**Acylcarnitines in plasma of mice bearing A375 human melanoma xenografts on a control diet**

Immunocompromised mice carrying A375 human melanoma xenografts (BRAF mutant) were kept on a standard control diet. Blood was taken by cardiac puncture into heparin tubes, and plasma was analysed with a targeted LC-MS/MS acylcarnitine assay. Acylcarnitines carry fatty acids into mitochondria for beta-oxidation, and their plasma levels reflect whole-body fatty acid handling.

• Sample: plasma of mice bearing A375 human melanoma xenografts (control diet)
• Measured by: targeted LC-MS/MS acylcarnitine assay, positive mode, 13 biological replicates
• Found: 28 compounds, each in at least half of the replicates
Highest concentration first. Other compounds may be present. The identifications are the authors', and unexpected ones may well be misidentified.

CAR 2:0; Carnitine; CAR 18:1; CAR 16:0; CAR 4:0; CAR 3:0; CAR 18:0; CAR 4:0;OH.
Isobutyrylcarnitine; CAR 14:0; CAR 18:2; Isovalerylcarnitine; CAR 20:4; CAR 6:0; CAR DC5:0;3Me; CAR DC5:0.
CAR 4:0;DC; CAR 12:0; CAR 18:0;OH; CAR DC3:0; CAR 8:0; CAR 16:0;OH; CAR 10:0; CAR 16:1;OH.
CAR 5:1; CAR 5:0; CAR 6:0;OH: seen in 12 of 13; CAR 12:0;OH.

Acetylcarnitine (CAR 2:0) and free carnitine together dominate, as is usual for plasma. Long-chain species led by CAR 18:1 and CAR 16:0 come next, along with short-chain CAR 4:0 and CAR 3:0.